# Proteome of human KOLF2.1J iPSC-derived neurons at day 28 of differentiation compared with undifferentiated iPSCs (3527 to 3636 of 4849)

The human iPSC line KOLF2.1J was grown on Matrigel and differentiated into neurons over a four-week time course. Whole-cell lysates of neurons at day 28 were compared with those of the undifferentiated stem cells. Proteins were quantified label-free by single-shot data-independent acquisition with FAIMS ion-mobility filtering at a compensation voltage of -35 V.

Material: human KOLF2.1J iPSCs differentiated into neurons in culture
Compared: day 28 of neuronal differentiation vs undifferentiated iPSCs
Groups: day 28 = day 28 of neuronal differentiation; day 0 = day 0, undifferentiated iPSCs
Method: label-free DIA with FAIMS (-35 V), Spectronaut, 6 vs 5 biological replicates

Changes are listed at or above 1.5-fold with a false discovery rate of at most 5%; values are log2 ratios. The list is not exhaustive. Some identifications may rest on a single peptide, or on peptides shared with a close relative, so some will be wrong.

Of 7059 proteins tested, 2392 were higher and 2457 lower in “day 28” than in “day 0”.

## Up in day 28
{"gene": "ALS2", "accession": "Q96Q42", "name": "Alsin", "log2 fold change": "+1.2", "same direction in": "6/6"}
{"gene": "EIF4A2", "accession": "Q14240", "name": "Eukaryotic initiation factor 4A-II", "log2 fold change": "+1.2", "same direction in": "6/6"}
{"gene": "MAP4K4", "accession": "A0A0D9SEY1", "name": "non-specific serine/threonine protein kinase", "log2 fold change": "+1.2", "same direction in": "6/6"}
{"gene": "FKBP1A", "accession": "P62942", "name": "Peptidyl-prolyl cis-trans isomerase FKBP1A", "log2 fold change": "+1.2", "same direction in": "6/6"}
{"gene": "FGD4", "accession": "F8VWL3", "name": "FYVE, RhoGEF and PH domain containing 4", "log2 fold change": "+1.2", "same direction in": "6/6"}
{"gene": "BORCS6", "accession": "Q96GS4", "name": "BLOC-1-related complex subunit 6", "log2 fold change": "+1.2", "same direction in": "5/5"}
{"gene": "CS", "accession": "O75390", "name": "Citrate synthase, mitochondrial", "log2 fold change": "+1.2", "same direction in": "6/6"}
{"gene": "ENTPD6", "accession": "O75354", "name": "Ectonucleoside triphosphate diphosphohydrolase 6", "log2 fold change": "+1.2", "same direction in": "6/6"}
{"gene": "SELL", "accession": "P14151", "name": "L-selectin", "log2 fold change": "+1.2", "same direction in": "6/6"}
{"gene": "PRSS23", "accession": "O95084", "name": "Serine protease 23", "log2 fold change": "+1.2", "same direction in": "4/4"}
{"gene": "VPS36", "accession": "Q86VN1", "name": "Vacuolar protein-sorting-associated protein 36", "log2 fold change": "+1.2", "same direction in": "6/6"}
{"gene": "KIAA0319L", "accession": "Q8IZA0", "name": "Dyslexia-associated protein KIAA0319-like protein", "log2 fold change": "+1.2", "same direction in": "6/6"}
{"gene": "PPP6R2", "accession": "T1ECW5", "name": "Protein phosphatase 6 regulatory subunit 2", "log2 fold change": "+1.2", "same direction in": "6/6"}
{"gene": "ATP2B4", "accession": "P23634", "name": "Plasma membrane calcium-transporting ATPase 4", "log2 fold change": "+1.2", "same direction in": "6/6"}
{"gene": "RGS10", "accession": "O43665", "name": "Regulator of G-protein signaling 10", "log2 fold change": "+1.2", "same direction in": "5/6"}
{"gene": "MESD", "accession": "Q14696", "name": "LRP chaperone MESD", "log2 fold change": "+1.2", "same direction in": "6/6"}
{"gene": "SPRYD7", "accession": "Q5W111", "name": "SPRY domain-containing protein 7", "log2 fold change": "+1.2", "same direction in": "6/6"}
{"gene": "ZNF316", "accession": "A6NFI3", "name": "Zinc finger protein 316", "log2 fold change": "+1.2", "same direction in": "6/6"}
{"gene": "ANKIB1", "accession": "Q9P2G1", "name": "Ankyrin repeat and IBR domain-containing protein 1", "log2 fold change": "+1.2", "same direction in": "6/6"}
{"gene": "NDUFS4", "accession": "O43181", "name": "NADH dehydrogenase [ubiquinone] iron-sulfur protein 4, mitochondrial", "log2 fold change": "+1.2", "same direction in": "6/6"}
{"gene": "CCNY", "accession": "Q8ND76", "name": "Cyclin-Y", "log2 fold change": "+1.2", "same direction in": "6/6"}
{"gene": "BLVRA", "accession": "P53004", "name": "Biliverdin reductase A", "log2 fold change": "+1.2", "same direction in": "6/6"}
{"gene": "SELENOT", "accession": "P62341", "name": "Thioredoxin reductase-like selenoprotein T", "log2 fold change": "+1.2", "same direction in": "6/6"}
{"gene": "NDUFAF6", "accession": "Q330K2", "name": "NADH dehydrogenase (ubiquinone) complex I, assembly factor 6", "log2 fold change": "+1.2", "same direction in": "6/6"}
{"gene": "GNAI3", "accession": "P08754", "name": "Guanine nucleotide-binding protein G(i) subunit alpha-3", "log2 fold change": "+1.2", "same direction in": "6/6"}
{"gene": "ADO", "accession": "Q96SZ5", "name": "2-aminoethanethiol dioxygenase", "log2 fold change": "+1.2", "same direction in": "6/6"}
{"gene": "PPME1", "accession": "Q9Y570", "name": "Protein phosphatase methylesterase 1", "log2 fold change": "+1.2", "same direction in": "6/6"}
{"gene": "RABGAP1L", "accession": "Q5R372", "name": "Rab GTPase-activating protein 1-like", "log2 fold change": "+1.2", "same direction in": "6/6"}
{"gene": "PYGL", "accession": "P06737", "name": "Glycogen phosphorylase, liver form", "log2 fold change": "+1.2", "same direction in": "6/6"}
{"gene": "LIPE", "accession": "Q05469", "name": "Hormone-sensitive lipase", "log2 fold change": "+1.2", "same direction in": "6/6"}
{"gene": "CD59", "accession": "P13987", "name": "CD59 glycoprotein", "log2 fold change": "+1.2", "same direction in": "6/6"}
{"gene": "GLOD4", "accession": "Q9HC38", "name": "Glyoxalase domain-containing protein 4", "log2 fold change": "+1.2", "same direction in": "6/6"}
{"gene": "CLTC", "accession": "Q00610", "name": "Clathrin heavy chain 1", "log2 fold change": "+1.2", "same direction in": "6/6"}
{"gene": "HARS2", "accession": "P49590", "name": "Histidine--tRNA ligase, mitochondrial", "log2 fold change": "+1.2", "same direction in": "6/6"}
{"gene": "PPP2R5E", "accession": "Q16537", "name": "Serine/threonine-protein phosphatase 2A 56 kDa regulatory subunit epsilon isoform", "log2 fold change": "+1.2", "same direction in": "6/6"}
{"gene": "FLNC", "accession": "Q14315", "name": "Filamin-C", "log2 fold change": "+1.2", "same direction in": "6/6"}
{"gene": "WARS1", "accession": "P23381", "name": "Tryptophan--tRNA ligase, cytoplasmic", "log2 fold change": "+1.2", "same direction in": "6/6"}
{"gene": "TMSB4X", "accession": "P62328", "name": "Thymosin beta-4", "log2 fold change": "+1.2", "same direction in": "6/6"}
{"gene": "XPNPEP1", "accession": "Q9NQW7", "name": "Xaa-Pro aminopeptidase 1", "log2 fold change": "+1.2", "same direction in": "6/6"}
{"gene": "OPA1", "accession": "E5KLJ9", "name": "Dynamin-like GTPase OPA1, mitochondrial", "log2 fold change": "+1.2", "same direction in": "6/6"}
{"gene": "MICALL1", "accession": "Q8N3F8", "name": "MICAL-like protein 1", "log2 fold change": "+1.2", "same direction in": "6/6"}
{"gene": "NAGLU", "accession": "P54802", "name": "Alpha-N-acetylglucosaminidase", "log2 fold change": "+1.2", "same direction in": "6/6"}
{"gene": "MTSS2", "accession": "Q765P7", "name": "Protein MTSS 2", "log2 fold change": "+1.2", "same direction in": "6/6"}
{"gene": "NDUFS5", "accession": "O43920", "name": "NADH dehydrogenase [ubiquinone] iron-sulfur protein 5", "log2 fold change": "+1.2", "same direction in": "6/6"}
{"gene": "RHBDD2", "accession": "Q6NTF9", "name": "Rhomboid domain-containing protein 2", "log2 fold change": "+1.2", "same direction in": "6/6"}
{"gene": "DENR", "accession": "O43583", "name": "Density-regulated protein", "log2 fold change": "+1.2", "same direction in": "6/6"}
{"gene": "ATL2", "accession": "B5MCN0", "name": "Atlastin GTPase 2", "log2 fold change": "+1.2", "same direction in": "6/6"}
{"gene": "GHITM", "accession": "Q9H3K2", "name": "Growth hormone-inducible transmembrane protein", "log2 fold change": "+1.2", "same direction in": "6/6"}
{"gene": "MTX2", "accession": "O75431", "name": "Metaxin-2", "log2 fold change": "+1.2", "same direction in": "6/6"}
{"gene": "B3GAT3", "accession": "O94766", "name": "Galactosylgalactosylxylosylprotein 3-beta-glucuronosyltransferase 3", "log2 fold change": "+1.2", "same direction in": "6/6"}
{"gene": "ARL6", "accession": "Q9H0F7", "name": "ADP-ribosylation factor-like protein 6", "log2 fold change": "+1.2", "same direction in": "6/6"}
{"gene": "EXOC2", "accession": "Q96KP1", "name": "Exocyst complex component 2", "log2 fold change": "+1.2", "same direction in": "6/6"}
{"gene": "VPS16", "accession": "Q9H269", "name": "Vacuolar protein sorting-associated protein 16 homolog", "log2 fold change": "+1.2", "same direction in": "6/6"}
{"gene": "NDUFS2", "accession": "O75306", "name": "NADH dehydrogenase [ubiquinone] iron-sulfur protein 2, mitochondrial", "log2 fold change": "+1.2", "same direction in": "6/6"}
{"gene": "PPP1R37", "accession": "O75864", "name": "Protein phosphatase 1 regulatory subunit 37", "log2 fold change": "+1.2", "same direction in": "6/6"}

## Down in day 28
{"gene name": "RPRD1A", "accession": "Q96P16", "protein name": "Regulation of nuclear pre-mRNA domain-containing protein 1A", "log2 fold change": -1.1, "same direction in": "6/6"}
{"gene name": "RPL37A", "accession": "P61513", "protein name": "Large ribosomal subunit protein eL43", "log2 fold change": -1.1, "same direction in": "6/6"}
{"gene name": "TRMT5", "accession": "Q32P41", "protein name": "tRNA (guanine(37)-N(1))-methyltransferase", "log2 fold change": -1.1, "same direction in": "6/6"}
{"gene name": "MKI67", "accession": "P46013", "protein name": "Proliferation marker protein Ki-67", "log2 fold change": -1.1, "same direction in": "6/6"}
{"gene name": "DIS3", "accession": "Q9Y2L1", "protein name": "Exosome complex exonuclease RRP44", "log2 fold change": -1.1, "same direction in": "6/6"}
{"gene name": "MRC2", "accession": "Q9UBG0", "protein name": "C-type mannose receptor 2", "log2 fold change": -1.1, "same direction in": "6/6"}
{"gene name": "NUP155", "accession": "O75694", "protein name": "Nuclear pore complex protein Nup155", "log2 fold change": -1.1, "same direction in": "6/6"}
{"gene name": "MROH1", "accession": "Q8NDA8", "protein name": "Maestro heat-like repeat-containing protein family member 1", "log2 fold change": -1.1, "same direction in": "6/6"}
{"gene name": "MAGOH/MAGOHB", "accession": "P61326", "protein name": "Protein mago nashi homolog", "log2 fold change": -1.1, "same direction in": "6/6"}
{"gene name": "BDH2", "accession": "Q9BUT1", "protein name": "Dehydrogenase/reductase SDR family member 6", "log2 fold change": -1.1, "same direction in": "6/6"}
{"gene name": "XRCC1", "accession": "P18887", "protein name": "DNA repair protein XRCC1", "log2 fold change": -1.1, "same direction in": "6/6"}
{"gene name": "AQR", "accession": "O60306", "protein name": "RNA helicase aquarius", "log2 fold change": -1.1, "same direction in": "6/6"}
{"gene name": "DDX23", "accession": "Q9BUQ8", "protein name": "Probable ATP-dependent RNA helicase DDX23", "log2 fold change": -1.1, "same direction in": "6/6"}
{"gene name": "TBC1D23", "accession": "Q9NUY8", "protein name": "TBC1 domain family member 23", "log2 fold change": -1.1, "same direction in": "6/6"}
{"gene name": "ANXA5", "accession": "P08758", "protein name": "Annexin A5", "log2 fold change": -1.1, "same direction in": "6/6"}
{"gene name": "FIP1L1", "accession": "Q6UN15", "protein name": "Pre-mRNA 3'-end-processing factor FIP1", "log2 fold change": -1.1, "same direction in": "6/6"}
{"gene name": "CDK8", "accession": "P49336", "protein name": "Cyclin-dependent kinase 8", "log2 fold change": -1.1, "same direction in": "6/6"}
{"gene name": "MAN1B1", "accession": "Q9UKM7", "protein name": "Endoplasmic reticulum mannosyl-oligosaccharide 1,2-alpha-mannosidase", "log2 fold change": -1.1, "same direction in": "5/5"}
{"gene name": "OSBPL10", "accession": "Q9BXB5", "protein name": "Oxysterol-binding protein-related protein 10", "log2 fold change": -1.1, "same direction in": "6/6"}
{"gene name": "FKBP8", "accession": "Q14318", "protein name": "Peptidyl-prolyl cis-trans isomerase FKBP8", "log2 fold change": -1.1, "same direction in": "6/6"}
{"gene name": "NAA40", "accession": "Q86UY6", "protein name": "N-alpha-acetyltransferase 40", "log2 fold change": -1.1, "same direction in": "2/2"}
{"gene name": "ISOC2", "accession": "Q96AB3", "protein name": "Isochorismatase domain-containing protein 2", "log2 fold change": -1.1, "same direction in": "6/6"}
{"gene name": "SAE1", "accession": "Q9UBE0", "protein name": "SUMO-activating enzyme subunit 1", "log2 fold change": -1.1, "same direction in": "6/6"}
{"gene name": "TEX10", "accession": "Q9NXF1", "protein name": "Testis-expressed protein 10", "log2 fold change": -1.1, "same direction in": "6/6"}
{"gene name": "ATG5", "accession": "Q9H1Y0", "protein name": "Autophagy protein 5", "log2 fold change": -1.1, "same direction in": "6/6"}
{"gene name": "PRKRIP1", "accession": "Q9H875", "protein name": "PRKR-interacting protein 1", "log2 fold change": -1.1, "same direction in": "6/6"}
{"gene name": "API5", "accession": "Q9BZZ5", "protein name": "Apoptosis inhibitor 5", "log2 fold change": -1.1, "same direction in": "6/6"}
{"gene name": "ZNF668", "accession": "Q96K58", "protein name": "Zinc finger protein 668", "log2 fold change": -1.1, "same direction in": "4/4"}
{"gene name": "CEP76", "accession": "Q8TAP6", "protein name": "Centrosomal protein of 76 kDa", "log2 fold change": -1.1, "same direction in": "2/2"}
{"gene name": "DHX15", "accession": "O43143", "protein name": "ATP-dependent RNA helicase DHX15", "log2 fold change": -1.1, "same direction in": "6/6"}
{"gene name": "FN1", "accession": "P02751", "protein name": "Fibronectin", "log2 fold change": -1.1, "same direction in": "5/5"}
{"gene name": "SMAD4", "accession": "Q13485", "protein name": "Mothers against decapentaplegic homolog 4", "log2 fold change": -1.1, "same direction in": "6/6"}
{"gene name": "CWC25", "accession": "Q9NXE8", "protein name": "Pre-mRNA-splicing factor CWC25 homolog", "log2 fold change": -1.1, "same direction in": "6/6"}
{"gene name": "NMD3", "accession": "Q96D46", "protein name": "60S ribosomal export protein NMD3", "log2 fold change": -1.1, "same direction in": "6/6"}
{"gene name": "RFXAP", "accession": "O00287", "protein name": "Regulatory factor X-associated protein", "log2 fold change": -1.0, "same direction in": "3/3"}
{"gene name": "WBP4", "accession": "O75554", "protein name": "WW domain-binding protein 4", "log2 fold change": -1.0, "same direction in": "5/5"}
{"gene name": "TMEM230", "accession": "Q96A57", "protein name": "Transmembrane protein 230", "log2 fold change": -1.0, "same direction in": "6/6"}
{"gene name": "ISY1", "accession": "Q9ULR0", "protein name": "Pre-mRNA-splicing factor ISY1 homolog", "log2 fold change": -1.0, "same direction in": "5/5"}
{"gene name": "SELENON", "accession": "Q9NZV5", "protein name": "Selenoprotein N", "log2 fold change": -1.0, "same direction in": "6/6"}
{"gene name": "THAP12", "accession": "O43422", "protein name": "52 kDa repressor of the inhibitor of the protein kinase", "log2 fold change": -1.0, "same direction in": "6/6"}
{"gene name": "TRMT112", "accession": "Q9UI30", "protein name": "Multifunctional methyltransferase subunit TRM112-like protein", "log2 fold change": -1.0, "same direction in": "6/6"}
{"gene name": "SNRPGP15/SNRPG", "accession": "A8MWD9", "protein name": "Putative small nuclear ribonucleoprotein G-like protein 15", "log2 fold change": -1.0, "same direction in": "6/6"}
{"gene name": "DERA", "accession": "Q9Y315", "protein name": "Deoxyribose-phosphate aldolase", "log2 fold change": -1.0, "same direction in": "6/6"}
{"gene name": "QRSL1", "accession": "Q9H0R6", "protein name": "Glutamyl-tRNA(Gln) amidotransferase subunit A, mitochondrial", "log2 fold change": -1.0, "same direction in": "6/6"}
{"gene name": "WHR1", "accession": "P49842", "protein name": "Winged helix repair factor 1", "log2 fold change": -1.0, "same direction in": "4/4"}
{"gene name": "SLC5A6", "accession": "Q9Y289", "protein name": "Sodium-dependent multivitamin transporter", "log2 fold change": -1.0, "same direction in": "6/6"}
{"gene name": "RBM17", "accession": "Q96I25", "protein name": "Splicing factor 45", "log2 fold change": -1.0, "same direction in": "6/6"}
{"gene name": "TXNDC17", "accession": "Q9BRA2", "protein name": "Thioredoxin domain-containing protein 17", "log2 fold change": -1.0, "same direction in": "6/6"}
{"gene name": "NAMPT", "accession": "P43490", "protein name": "Nicotinamide phosphoribosyltransferase", "log2 fold change": -1.0, "same direction in": "6/6"}
{"gene name": "EP400", "accession": "Q96L91", "protein name": "E1A-binding protein p400", "log2 fold change": -1.0, "same direction in": "6/6"}
{"gene name": "TARBP2", "accession": "Q15633", "protein name": "RISC-loading complex subunit TARBP2", "log2 fold change": -1.0, "same direction in": "6/6"}
{"gene name": "LAP3", "accession": "P28838", "protein name": "Cytosol aminopeptidase", "log2 fold change": -1.0, "same direction in": "6/6"}
{"gene name": "YBX1", "accession": "P67809", "protein name": "Y-box-binding protein 1", "log2 fold change": -1.0, "same direction in": "6/6"}
{"gene name": "EXOSC4", "accession": "Q9NPD3", "protein name": "Exosome complex component RRP41", "log2 fold change": -1.0, "same direction in": "6/6"}
{"gene name": "SRBD1", "accession": "Q8N5C6", "protein name": "S1 RNA-binding domain-containing protein 1", "log2 fold change": -1.0, "same direction in": "6/6"}